**Negative-mode metabolites of Corydalis yanhusuo mother bulbs during bulb expansion**

The mother bulb of Corydalis yanhusuo, formed from the original stem, is the main medicinal part of this traditional Chinese herb. Field-grown mother bulbs were collected in early April, during expansion, freeze-dried, extracted in 70% methanol and analysed by targeted LC-MS/MS in negative ion mode. This mode mainly captures acids, sugars, sugar phosphates and phenolics.

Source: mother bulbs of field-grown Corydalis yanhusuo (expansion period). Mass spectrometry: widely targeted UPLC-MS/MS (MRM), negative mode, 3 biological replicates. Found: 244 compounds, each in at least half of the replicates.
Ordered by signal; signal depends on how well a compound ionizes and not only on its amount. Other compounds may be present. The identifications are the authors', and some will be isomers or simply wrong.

| Metabolite | Detected in |
| --- | --- |
| Linoleic acid | 3/3 |
| Stearic acid | 3/3 |
| Malic acid | 3/3 |
| Succinic acid (tentative) | 3/3 |
| gamma-Linolenic acid | 3/3 |
| Citric acid (tentative) | 3/3 |
| N-Acetylornithine | 3/3 |
| Glucose 6-phosphate (tentative) | 3/3 |
| Glucose 1-phosphate (tentative) | 3/3 |
| Isocitric acid (tentative) | 3/3 |
| 2,3-Dihydroxy-3-methylbutanoic acid | 3/3 |
| Aspartic acid | 3/3 |
| Fructose 6-phosphate (tentative) | 3/3 |
| UDP-glucose | 3/3 |
| 2-Deoxyribose 1-phosphate (tentative) | 3/3 |
| Myristic acid | 3/3 |
| Sedoheptulose 7-phosphate | 3/3 |
| Galactinol | 3/3 |
| alpha-Linolenic acid | 3/3 |
| Petroselinic acid | 3/3 |
| Vaccenic acid | 3/3 |
| 3-Methylaspartic acid | 3/3 |
| Fumaric acid | 3/3 |
| 1-O-Gentisoyl glucoside (tentative) | 3/3 |
| 3-Hydroxy-3-methylglutaric acid | 3/3 |
| Isomaltulose (tentative) | 3/3 |
| Xylonic acid | 3/3 |
| N-Acetylasparagine | 3/3 |
| Lactobiose (tentative) | 3/3 |
| Sucrose (tentative) | 3/3 |
| Maltose (tentative) | 3/3 |
| Azelaic acid | 3/3 |
| Tryptophan | 3/3 |
| Trehalose (tentative) | 3/3 |
| Di-O-glucosylquinic acid | 3/3 |
| Aminomalonic acid | 3/3 |
| Cannabisin D | 3/3 |
| Gluconic acid | 3/3 |
| Melibiose | 3/3 |
| Iminodiacetic acid | 3/3 |
| UDP-xylose | 3/3 |
| 2-Isopropylmalic acid (tentative) | 3/3 |
| Galactaric acid (tentative) | 3/3 |
| 3-Isopropylmalic acid (tentative) | 3/3 |
| Glucaric acid (tentative) | 3/3 |
| FA 17:1 | 3/3 |
| Anthranilate-1-O-sophoroside | 3/3 |
| Phenylacetic acid (tentative) | 3/3 |
| Inositol | 3/3 |
| 4'-Hydroxyacetophenone (tentative) | 3/3 |
| Glucose (tentative) | 3/3 |
| Fructose (tentative) | 3/3 |
| Nordihydrocapsiate | 3/3 |
| Threonic acid | 3/3 |
| 2-Oxoglutaric acid | 3/3 |
| Dehydroascorbic acid | 3/3 |
| 2alpha,3alpha,23-Trihydroxyolean-12-en-28-oic acid | 3/3 |
| Feruloylmalic acid | 3/3 |
| Sedoheptulose | 3/3 |
| Glutaric acid (tentative) | 3/3 |
| Methylsuccinic acid (tentative) | 3/3 |
| Quinic acid | 3/3 |
| 2-Deoxyribose 5-phosphate (tentative) | 3/3 |
| N-Acetylglutamic acid | 3/3 |
| Osmanthuside H (tentative) | 3/3 |
| Darendoside A (tentative) | 3/3 |
| ADP | 3/3 |
| Ribulose 5-phosphate | 3/3 |
| NADP+ | 3/3 |
| 2,2-Dimethylsuccinic acid | 3/3 |
| Vanillin | 3/3 |
| Glucose 1,6-bisphosphate | 3/3 |
| N-Feruloyloctopamine | 3/3 |
| Koaburaside (tentative) | 3/3 |
| 2-(3,4-Dihydroxyphenyl)ethanediol 1-O-glucoside (tentative) | 3/3 |
| Gingerglycolipid B | 3/3 |
| Glutathione disulfide | 3/3 |
| Roseoside | 3/3 |
| 3-Methylmalic acid | 3/3 |
| Benzyl primeveroside (tentative) | 3/3 |
| Adipic acid (tentative) | 3/3 |
| Fructose 1,6-bisphosphate | 3/3 |
| Citramalic acid | 3/3 |
| Undecanoic acid | 3/3 |
| 4-Hydroxybenzoic acid (tentative) | 3/3 |
| Glycerophosphoinositol | 3/3 |
| dCMP | 3/3 |
| N-Acetylglucosamine 1-phosphate | 3/3 |
| Melezitose | 3/3 |
| UDP-N-acetylglucosamine | 3/3 |
| N-Acetyltryptophan | 3/3 |
| 1-O-Sinapoylglucose | 3/3 |
| Xanthosine | 3/3 |
| 3-Hydroxyoctadecanoic acid | 3/3 |
| Mangiferolic acid (tentative) | 3/3 |
| 4-Hydroxybenzaldehyde | 3/3 |
| N-(4-O-Glucosyl-E-feruloyl)tyramine | 3/3 |
| FA 15:1 | 3/3 |
| Dehydroabietic acid | 3/3 |
| Eucommiol | 3/3 |
| Melezitose O-rhamnoside | 3/3 |
| Isomangiferolic acid (tentative) | 3/3 |
| Ursolic acid (tentative) | 3/3 |
| Benzyl-(2''''-O-xylosyl)glucoside (tentative) | 3/3 |
| Salicylic acid 2-O-glucoside (tentative) | 3/3 |
| UDP | 3/3 |
| (23S)-3beta-Hydroxydammara-21-oic acid 21,23-lactone (tentative) | 3/3 |
| 2,5-Dihydroxybenzaldehyde (tentative) | 3/3 |
| FA 20:2 | 3/3 |
| Pentadecanoic acid | 3/3 |
| 3-Hydroxybutyric acid | 3/3 |
| Protocatechualdehyde | 3/3 |
| 1-O-Galloylglucose | 3/3 |
| 2-Methylglutaric acid (tentative) | 3/3 |
| Malonic acid | 3/3 |
| 2alpha,3alpha,19alpha,23-Tetrahydroxy-12-ursen-28-oic acid | 3/3 |
| 2-Hydroxyhexadecanoic acid | 3/3 |
| Panose | 3/3 |
| Salicylic acid | 3/3 |
| 13-HpOTrE | 3/3 |
| Tachioside | 3/3 |
| 5-Acetamidopentanoic acid | 3/3 |
| Gingerglycolipid A | 3/3 |
| 2-Propylsuccinic acid (tentative) | 3/3 |
| N-Acetylaspartic acid | 3/3 |
| 3-Hydroxybenzoic acid | 3/3 |
| 9,10,13-Trihydroxy-11-octadecenoic acid | 3/3 |
| 1-Octadecanol | 3/3 |
| N-Acetylphenylalanine | 3/3 |
| cGMP | 3/3 |
| 3-Guanidinopropionic acid | 3/3 |
| Crepenynic acid | 3/3 |
| 3-Hydroxyisovaleric acid | 3/3 |
| Erythrose 4-phosphate | 3/3 |
| Glucuronic acid | 3/3 |
| Sinapaldehyde | 3/3 |
| Itaconic acid | 3/3 |
| Sorbitol 6-phosphate | 3/3 |
| 4-Hydroxyglutamic acid | 3/3 |
| N-Acetylthreonine | 3/3 |
| Pantetheine | 3/3 |
| Ayapin | 3/3 |
| N-Acetylmethionine | 3/3 |
| Phosphoethanolamine | 3/3 |
| Galacturonic acid | 3/3 |
| 2-Hydroxyisocaproic acid (tentative) | 3/3 |
| Tridecanedioic acid | 3/3 |
| 9-HODE | 3/3 |
| 13-HODE | 3/3 |
| Arabinono-1,4-lactone | 3/3 |
| Tricin-7-O-saccharic acid | 3/3 |
| Palmitic acid | 3/3 |
| Maslinic acid (tentative) | 3/3 |
| Lauric acid | 3/3 |
| Trehalose 6-phosphate | 3/3 |
| Pimelic acid (tentative) | 3/3 |
| Picolinic acid | 3/3 |
| Corosolic acid (tentative) | 3/3 |
| 8-Hydroxyguanosine | 3/3 |
| Glucosyringic acid | 3/3 |
| Uridine | 3/3 |
| Cynarin | 3/3 |
| 2,3-Dihydroxy-12-ursen-28-oic acid (tentative) | 3/3 |
| 3-Ureidopropionic acid | 3/3 |
| 2alpha,3alpha-Dihydroxyursolic acid (tentative) | 3/3 |
| Dihydrochalcone-4'-O-glucoside | 3/3 |
| UMP | 3/3 |
| Ribitol | 3/3 |
| Galactitol (tentative) | 3/3 |
| Arabinose | 3/3 |
| 4-Hydroxy-2-oxopentanoic acid (tentative) | 3/3 |
| 6-O-Caffeoylglucose (tentative) | 3/3 |
| 2-Acetyl-2-hydroxybutanoic acid | 3/3 |
| Abscisic acid | 3/3 |
| 2-Hydroxy-9,12,15-octadecatrienoic acid | 3/3 |
| Canthoside A | 3/3 |
| Isoxanthopterin | 3/3 |
| FA 18:2 | 3/3 |
| p-Coumaroylmalic acid | 3/3 |
| Dimethylmalonic acid (tentative) | 3/3 |
| Erythronolactone | 3/3 |
| Suberic acid | 3/3 |
| Cryptochlorogenic acid (tentative) | 3/3 |
| 1-Eicosanol | 3/3 |
| Ferulic acid | 3/3 |
| 2-Hydroxy-4-methylpentanoic acid (tentative) | 3/3 |
| Cyclic AMP | 3/3 |
| Indole-3-carboxylic acid | 3/3 |
| Chlorogenic acid (tentative) | 3/3 |
| Ricinoleic acid | 3/3 |
| Uracil | 3/3 |
| Gallocatechin 3-O-gallate (tentative) | 3/3 |
| 1-O-Caffeoylglucose (tentative) | 3/3 |
| Phlorizin | 3/3 |
| Syringaldehyde | 3/3 |
| 4-Hydroxy-2-oxoglutaric acid | 3/3 |
| Quercetin 3-O-robinobioside (tentative) | 3/3 |
| Rotundic acid (tentative) | 3/3 |
| Sorbitol | 3/3 |
| Alanyl-alanine | 3/3 |
| N-Acetylglutamine | 3/3 |
| Tartaric acid | 3/3 |
| Tetrahydroxyflavone-7-O-glucuronide (tentative) | 3/3 |
| 3-Epiursolic acid (tentative) | 3/3 |
| Kaempferol 3-O-glucuronide (tentative) | 3/3 |
| Hexadecanedioic acid | 3/3 |
| Rutin (tentative) | 3/3 |
| Ribose | 3/3 |
| Ethylmalonic acid | 3/3 |
| Epigallocatechin gallate (tentative) | 3/3 |
| Arbutin | 3/3 |
| 9,10-EpOME | 3/3 |
| 5,8-DiHODE | 3/3 |
| 24,30-Dihydroxy-12(13)-enolupinol (tentative) | 3/3 |
| Salidroside | 3/3 |
| 2-Benzothiazolinone | 3/3 |
| 1-O-Feruloylglucose | 3/3 |
| 2-Hydroxyoctadecanoic acid | 3/3 |
| Xylitol | 3/3 |
| Soyasapogenol E (tentative) | 3/3 |
| Cysteine | 3/3 |
| Pinitol | 3/3 |
| Behenic acid | 3/3 |
| Betulinic acid (tentative) | 3/3 |
| 9-HpOTrE | 3/3 |
| p-Coumaric acid 4-O-glucoside (tentative) | 3/3 |
| Glucosamine 1-phosphate | 3/3 |
| 5'-Methoxymatairesinoside | 3/3 |
| 5'-Methoxyisolariciresinol 9-O-glucoside | 3/3 |
| Mannitol (tentative) | 3/3 |
| Vaticanol A | 3/3 |
| 12,13-EpOME | 3/3 |
| 9-Oxononanoic acid | 3/3 |
| Vanilloylcaffeoyltartaric acid | 2/3 |
| Sarcosine | 3/3 |
| 12,13-DiHOME | 3/3 |
| 9,10-Dihydroxy-12,13-epoxyoctadecanoic acid | 3/3 |
| 9,10,11-Trihydroxy-12-octadecenoic acid | 3/3 |
| Oleuropeic acid | 3/3 |
| Pomolic acid (tentative) | 3/3 |
| Emodin | 3/3 |
| Arachidonic acid | 3/3 |
| 3,4-Dimethoxycinnamic acid | 3/3 |
| Jasmonoyl-isoleucine | 3/3 |

Free fatty acids (linoleic, stearic, gamma-linolenic) and tricarboxylic acid cycle intermediates (malic, succinic, citric, isocitric acid) head the list, followed by hexose phosphates and UDP-glucose. Some free fatty acid may be released from membrane lipids during extraction.